Title: TGGT1_236510 GAF domain-containing protein, Toxoplasma gondii

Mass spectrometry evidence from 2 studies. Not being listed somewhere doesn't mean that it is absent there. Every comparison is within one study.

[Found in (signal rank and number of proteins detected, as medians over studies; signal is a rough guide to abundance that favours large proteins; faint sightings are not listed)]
tachyzoites: #2900 of 5300 (1 study)

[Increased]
1% oxygen vs 21% oxygen, in parasites with wild-type TgPRO, in Toxoplasma gondii tachyzoites (RH dKU80 background) complemented with TgPRO, grown in human fibroblasts and isolated: 1.5x (n=3)
1% oxygen vs 21% oxygen, in parasites with RNA-binding-deficient TgPRO mutant, in Toxoplasma gondii tachyzoites (RH dKU80 background) complemented with TgPRO, grown in human fibroblasts and isolated: 1.3x (n=3)